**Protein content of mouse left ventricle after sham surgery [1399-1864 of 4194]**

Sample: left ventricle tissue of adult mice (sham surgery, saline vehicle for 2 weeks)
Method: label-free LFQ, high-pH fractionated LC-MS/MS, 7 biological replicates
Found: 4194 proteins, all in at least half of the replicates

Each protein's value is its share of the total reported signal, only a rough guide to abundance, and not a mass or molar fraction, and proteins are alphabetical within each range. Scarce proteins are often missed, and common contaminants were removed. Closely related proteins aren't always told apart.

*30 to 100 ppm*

| Gene | Accession |
| --- | --- |
| Abat | P61922 |
| Abcb10 | Q9JI39 |
| Acp1 | Q9D358 |
| Ahsa1 | Q8BK64 |
| Aimp2 | Q8R010 |
| Akr1b7 | P21300 |
| Aldh3a2 | P47740 |
| Alyref | O08583 |
| Ampd3 | O08739 |
| Anp32b | Q9EST5 |
| Ap2a1 | P17426 |
| Ap2b1 | Q9DBG3 |
| Appl1 | Q8K3H0 |
| Arfgap2 | Q99K28 |
| Arhgap31 | A6X8Z5 |
| Atl2 | Q6PA06 |
| Atp1b3 | P97370 |
| Atxn2 | O70305 |
| Bicd2 | Q921C5 |
| Blmh | Q8R016 |
| C8a | Q8K182 |
| C9 | P06683 |
| Cbr2 | P08074 |
| Cd151 | O35566 |
| Cd93 | O89103 |
| Chchd7 | Q8K2Q5 |
| Chmp2a | Q9DB34 |
| Cisd2 | Q9CQB5 |
| Clasp1 | Q80TV8 |
| Clint1 | Q99KN9 |
| Cnpy2 | Q9QXT0 |
| Coa3 | Q9D2R6 |
| Coa6 | Q8BGD8 |
| Copg1 | Q9QZE5 |
| Cops3 | O88543 |
| Cops6 | O88545 |
| Coro1a | O89053 |
| Cox7a2 | P48771 |
| Cox7b | P56393 |
| Cpped1 | Q8BFS6 |
| Crk | Q64010 |
| Cse1l | Q9ERK4 |
| Cspg4 | Q8VHY0 |
| Cst3 | P21460 |
| Cyb5b | Q9CQX2 |
| Cygb | Q9CX80 |
| Czib | Q8BHG2 |
| Dazap1 | Q9JII5 |
| Dbnl | Q62418 |
| Dguok | Q9QX60 |
| Dhrs7c | Q8CHS7 |
| Dnajc24 | Q91ZF0 |
| Dnajc28 | Q8VCE1 |
| Ecsit | Q9QZH6 |
| Egfr | Q01279 |
| Eif3d | O70194 |
| Eif5 | P59325 |
| Eif5b | Q05D44 |
| Elavl1 | P70372 |
| Eml2 | Q7TNG5 |
| Ensa | P60840 |
| Ephx1 | Q9D379 |
| Erh | P84089 |
| Erp29 | P57759 |
| Etf1 | Q8BWY3 |
| Fadd | Q61160 |
| FAM120A | Q6A0A9 |
| Fhod3 | Q76LL6 |
| Flot1 | O08917 |
| Ftl1 | P29391 |
| Gcn1 | E9PVA8 |
| Gcsh | Q91WK5 |
| Gfer | P56213 |
| Ggct | Q9D7X8 |
| Gja1 | P23242 |
| Golga3 | P55937 |
| Gphn | Q8BUV3 |
| Gpsm1 | Q6IR34 |
| Grn | P28798 |
| Grsf1 | Q8C5Q4 |
| Gsta3 | P30115 |
| H2-D1 | P01899 |
| Hmgb2 | P30681 |
| Hmox2 | O70252 |
| Hnrnpa0 | Q9CX86 |
| Hook3 | Q8BUK6 |
| Hprt1 | P00493 |
| Igbp1 | Q61249 |
| Igf2r | Q07113 |
| Ighg2b | P01867 |
| Ighm | P01872 |
| Ilvbl | Q8BU33 |
| Impdh2 | P24547 |
| Itsn1 | Q9Z0R4 |
| Ivns1abp | Q920Q8 |
| Jpt1 | P97825 |
| Kank2 | Q8BX02 |
| Kank3 | Q9Z1P7 |
| Kpna3 | O35344 |
| Kpna4 | O35343 |
| Lactb | Q9EP89 |
| Lactb2 | Q99KR3 |
| Lamtor3 | O88653 |
| Lars1 | Q8BMJ2 |
| Lhpp | Q9D7I5 |
| Lias | Q99M04 |
| Lrrc47 | Q505F5 |
| Lypla2 | Q9WTL7 |
| Manf | Q9CXI5 |
| Map2k1 | P31938 |
| Mapkapk2 | P49138 |
| Mat2b | Q99LB6 |
| Matr3 | Q8K310 |
| Mcat | Q8R3F5 |
| Mia3 | Q8BI84 |
| Mri1 | Q9CQT1 |
| Mrpl10 | Q3TBW2 |
| Mrpl16 | Q99N93 |
| Mrpl24 | Q9CQ06 |
| Mrpl4 | Q9DCU6 |
| Mrpl43 | Q99N89 |
| Mrpl47 | Q8K2Y7 |
| Mrpl50 | Q8VDT9 |
| Mrpl53 | Q9D1H8 |
| Mrpl57 | Q9CQF8 |
| Mrpl58 | Q8R035 |
| Mrps18b | Q99N84 |
| Mrps27 | Q8BK72 |
| Mrps28 | Q9CY16 |
| Mrps7 | Q80X85 |
| Mtif2 | Q91YJ5 |
| Mtm1 | Q9Z2C5 |
| Mtres1 | Q9CQF4 |
| Myh9 | Q8VDD5 |
| Myoz2 | Q9JJW5 |
| Myzap | Q3UIJ9 |
| Naprt | Q8CC86 |
| Ndufa3 | Q9CQ91 |
| Ndufaf1 | Q9CWX2 |
| Nsf | P46460 |
| Nt5dc3 | Q3UHB1 |
| Obsl1 | D3YYU8 |
| Ogt | Q8CGY8 |
| Oxa1l | Q8BGA9 |
| P01864 | P01864 |
| Pafah1b2 | Q61206 |
| Parvb | Q9ES46 |
| Pcna | P17918 |
| Pdxk | Q8K183 |
| Pf4 | Q9Z126 |
| Pfdn2 | O70591 |
| Pfn2 | Q9JJV2 |
| Por | P37040 |
| Ppm1b | P36993 |
| Ppp1cb | P62141 |
| Ppp1r14c | Q8R4S0 |
| Ppp1r2 | Q9DCL8 |
| Ppp2r5a | Q6PD03 |
| Ppp3ca | P63328 |
| Pptc7 | Q6NVE9 |
| Prkcsh | O08795 |
| Psmd14 | O35593 |
| Psmd5 | Q8BJY1 |
| Ptcd3 | Q14C51 |
| Ptgds | O09114 |
| Ptprm | P28828 |
| Ptrh2 | Q8R2Y8 |
| Purb | O35295 |
| Pxn | Q8VI36 |
| Pycr3 | Q9DCC4 |
| Rab12 | P35283 |
| Rab18 | P35293 |
| Rab2a | P53994 |
| Rab5c | P35278 |
| Rala | P63321 |
| Rbbp7 | Q60973 |
| Rbm38 | Q62176 |
| Rdh14 | Q9ERI6 |
| Rnpep | Q8VCT3 |
| Rpl37 | Q9D823 |
| Rps27 | Q6ZWU9 |
| S100a9 | P31725 |
| Sec23a | Q01405 |
| Septin8 | Q8CHH9 |
| Set | Q9EQU5 |
| Shmt1 | P50431 |
| Slc16a1 | P53986 |
| Slc27a1 | Q60714 |
| Slc30a9 | Q5IRJ6 |
| Slc4a1 | P04919 |
| Snca | O55042 |
| Snrpd1 | P62315 |
| Snrpd2 | P62317 |
| Snx6 | Q6P8X1 |
| Spart | Q8R1X6 |
| Stat3 | P42227 |
| Stat5b | P42232 |
| Stk24 | Q99KH8 |
| Stk39 | Q9Z1W9 |
| Stx7 | O70439 |
| Tars1 | Q9D0R2 |
| Tars2 | Q3UQ84 |
| Tars3 | Q8BLY2 |
| Tecr | Q9CY27 |
| Tfrc | Q62351 |
| Thop1 | Q8C1A5 |
| Tmed10 | Q9D1D4 |
| Tmem65 | Q4VAE3 |
| Tnks1bp1 | P58871 |
| Tomm40 | Q9QYA2 |
| Triap1 | Q9D8Z2 |
| Trnt1 | Q8K1J6 |
| Tubb2b | Q9CWF2 |
| Ubap2l | Q80X50 |
| Usp15 | Q8R5H1 |
| Vbp1 | P61759 |
| Vtn | P29788 |
| Wdsub1 | Q9D0I6 |

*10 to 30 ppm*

| Gene | Accession |
| --- | --- |
| Abcc9 | P70170 |
| Abcf2 | Q99LE6 |
| Abhd10 | Q6PE15 |
| Abhd14b | Q8VCR7 |
| Acsm5 | Q8BGA8 |
| Acta1 | P68134 |
| Actr1b | Q8R5C5 |
| Acy1 | Q99JW2 |
| Acy3 | Q91XE4 |
| Add1 | Q9QYC0 |
| Afdn | Q9QZQ1 |
| Ago2 | Q8CJG0 |
| Ahcyl1 | Q80SW1 |
| Aldh1l2 | Q8K009 |
| Aoc3 | O70423 |
| Arhgap1 | Q5FWK3 |
| Arhgef12 | Q8R4H2 |
| Arih1 | Q9Z1K5 |
| Armc6 | Q8BNU0 |
| Atp6v1e1 | P50518 |
| Azgp1 | Q64726 |
| Bcap31 | Q61335 |
| Bgn | P28653 |
| Bnip1 | Q6QD59 |
| Btf3 | Q64152 |
| Bzw1 | Q9CQC6 |
| C8b | Q8BH35 |
| Camk1 | Q91YS8 |
| Capn1 | O35350 |
| Cavin3 | Q91VJ2 |
| Ccdc47 | Q9D024 |
| Celf1 | P28659 |
| Cfd | P03953 |
| Clasp2 | Q8BRT1 |
| Clta | O08585 |
| Cmpk2 | Q3U5Q7 |
| Copb1 | Q9JIF7 |
| Cops7a | Q9CZ04 |
| Ctps1 | P70698 |
| Cul3 | Q9JLV5 |
| Cul4a | Q3TCH7 |
| Cuta | Q9CQ89 |
| Dars2 | Q8BIP0 |
| Dcakd | Q8BHC4 |
| Dcn | P28654 |
| Ddost | O54734 |
| Ddx17 | Q501J6 |
| Ddx6 | P54823 |
| Denr | Q9CQJ6 |
| Diablo | Q9JIQ3 |
| Dnaja1 | P63037 |
| Dnajb11 | Q99KV1 |
| Dnlz | Q9D113 |
| Dtymk | P97930 |
| Dusp23 | Q6NT99 |
| Dync1li2 | Q6PDL0 |
| Ears2 | Q9CXJ1 |
| Ehhadh | Q9DBM2 |
| Eif3e | P60229 |
| Eif3f | Q9DCH4 |
| Eif3k | Q9DBZ5 |
| Eif3l | Q8QZY1 |
| Eps15l1 | Q60902 |
| Esyt1 | Q3U7R1 |
| Filip1 | Q9CS72 |
| Fkbp8 | O35465 |
| Flad1 | Q8R123 |
| Flot2 | Q60634 |
| Fmc1 | Q9CR13 |
| Fus | P56959 |
| G3bp2 | P97379 |
| Galk1 | Q9R0N0 |
| Galm | Q8K157 |
| Ganab | Q8BHN3 |
| Gbp2 | Q9Z0E6 |
| Gcat | O88986 |
| Gcc2 | Q8CHG3 |
| Gda | Q9R111 |
| Get3 | O54984 |
| Git1 | Q68FF6 |
| Git2 | Q9JLQ2 |
| Glrx2 | Q923X4 |
| Golga2 | Q921M4 |
| Gpx3 | P46412 |
| Gripap1 | Q8VD04 |
| Gsk3a | Q2NL51 |
| Gsk3b | Q9WV60 |
| Gss | P51855 |
| Gstm7 | Q80W21 |
| H1-1 | P43275 |
| H1-3 | P43277 |
| Hdgf | P51859 |
| Hint3 | Q9CPS6 |
| Hmga1 | P17095 |
| Hnrnpc | Q9Z204 |
| Hras | Q61411 |
| Htatip2 | Q9Z2G9 |
| Ide | Q9JHR7 |
| Ilf3 | Q9Z1X4 |
| Impa2 | Q91UZ5 |
| Inpp1 | P49442 |
| Itga1 | Q3V3R4 |
| Klc1 | O88447 |
| Klkb1 | P26262 |
| Lamtor1 | Q9CQ22 |
| Lrrc59 | Q922Q8 |
| Luc7l2 | Q7TNC4 |
| Magi3 | Q9EQJ9 |
| Mapk14 | P47811 |
| Mapk8ip3 | Q9ESN9 |
| Mapre3 | Q6PER3 |
| Marcks | P26645 |
| Mcam | Q8R2Y2 |
| Mcts1 | Q9DB27 |
| Mesd | Q9ERE7 |
| Metap1 | Q8BP48 |
| Mical3 | Q8CJ19 |
| Mrc1 | Q61830 |
| Mrpl13 | Q9D1P0 |
| Mrpl17 | Q9D8P4 |
| Mrpl19 | Q9D338 |
| Mrpl21 | Q9D1N9 |
| Mrpl30 | Q9D7N6 |
| Mrpl38 | Q8K2M0 |
| Mrpl44 | Q9CY73 |
| Mrpl45 | Q9D0Q7 |
| Mrpl49 | Q9CQ40 |
| Mrps16 | Q9CPX7 |
| Mrps17 | Q9CQE3 |
| Mrps26 | Q80ZS3 |
| Mrps33 | Q9D2R8 |
| Mrps6 | P58064 |
| Mtdh | Q80WJ7 |
| Mtrf1 | Q8K126 |
| Mycbp | Q9EQS3 |
| Myh14 | Q6URW6 |
| Myot | Q9JIF9 |
| Nae1 | Q8VBW6 |
| Nars1 | Q8BP47 |
| Ndufaf5 | A2APY7 |
| Ndufaf6 | A2AIL4 |
| Ndufaf7 | Q9CWG8 |
| Nln | Q91YP2 |
| Nlrx1 | Q3TL44 |
| Nomo1 | Q6GQT9 |
| Nub1 | P54729 |
| Nubpl | Q9CWD8 |
| Nudt13 | Q8JZU0 |
| Nudt9 | Q8BVU5 |
| Numa1 | E9Q7G0 |
| Pals2 | Q9JLB0 |
| Pcbd2 | Q9CZL5 |
| Pcyt1a | P49586 |
| Pcyt2 | Q922E4 |
| Pdap1 | Q3UHX2 |
| Pecam1 | Q08481 |
| Pfdn1 | Q9CWM4 |
| Pfdn5 | Q9WU28 |
| Pfdn6 | Q03958 |
| Pfkfb2 | P70265 |
| Phldb1 | Q6PDH0 |
| Phospho1 | Q8R2H9 |
| Phyh | O35386 |
| Pin1 | Q9QUR7 |
| Plxnb2 | B2RXS4 |
| Popdc1 | Q9ES83 |
| Ppt1 | O88531 |
| Prorsd1 | Q9D820 |
| Prrc2c | Q3TLH4 |
| Prune1 | Q8BIW1 |
| Prune2 | Q52KR3 |
| Psmb3 | Q9R1P1 |
| Psmb4 | P99026 |
| Psmd8 | Q9CX56 |
| Ptbp1 | P17225 |
| Qki | Q9QYS9 |
| Rabggta | Q9JHK4 |
| Rad23a | P54726 |
| Rars2 | Q3U186 |
| Rasip1 | Q3U0S6 |
| Rbmxl1 | Q91VM5 |
| Rbpms | Q9WVB0 |
| Rexo2 | Q9D8S4 |
| Rilp | Q5ND29 |
| Rock1 | P70335 |
| Rpl38 | Q9JJI8 |
| Rps29 | P62274 |
| RtcA | Q9D7H3 |
| Rufy1 | Q8BIJ7 |
| Ruvbl2 | Q9WTM5 |
| Saa1 | P05366 |
| Sarnp | Q9D1J3 |
| Sars2 | Q9JJL8 |
| Sbds | P70122 |
| Scrn2 | Q8VCA8 |
| Sec22b | O08547 |
| Serpinf2 | Q61247 |
| Serping1 | P97290 |
| Slc25a31 | Q3V132 |
| Smim20 | D3Z7Q2 |
| Sms | P97355 |
| Snap23 | O09044 |
| Sncg | Q9Z0F7 |
| Snrnp70 | Q62376 |
| Snrpb/Snrpn | P27048 |
| Snrpd3 | P62320 |
| Snx1 | Q9WV80 |
| Spryd4 | Q91WK1 |
| Srp54 | P14576 |
| Srsf6 | Q3TWW8 |
| Srsf7 | Q8BL97 |
| Ssb | P32067 |
| Strn3 | Q9ERG2 |
| Sync | Q9EPM5 |
| Synpo | Q8CC35 |
| Tbc1d4 | Q8BYJ6 |
| Tbcb | Q9D1E6 |
| Timm10b | Q9WV96 |
| Timm29 | Q8BGX2 |
| Tmem126a | Q9D8Y1 |
| Tmlhe | Q91ZE0 |
| Tomm20 | Q9DCC8 |
| Tomm22 | Q9CPQ3 |
| Tomm34 | Q9CYG7 |
| Tor1aip1 | Q921T2 |
| Tpp1 | O89023 |
| Trdn | E9Q9K5 |
| Trmu | Q9DAT5 |
| Tubb6 | Q922F4 |
| Txndc12 | Q9CQU0 |
| Txndc5 | Q91W90 |
| Uba2 | Q9Z1F9 |
| Ube2k | P61087 |
| Ube2v2 | Q9D2M8 |
| Ubl4a | P21126 |
| Ubxn6 | Q99PL6 |
| Ufc1 | Q9CR09 |
| Ufd1 | P70362 |
| Usp4 | P35123 |
| Usp9x | P70398 |
| Vat1 | Q62465 |
| Vldlr | P98156 |
| Vps26a | P40336 |
| Vps36 | Q91XD6 |
| Vta1 | Q9CR26 |
| Wipi1 | Q8R3E3 |
| Wnk1 | P83741 |
| Yme1l1 | O88967 |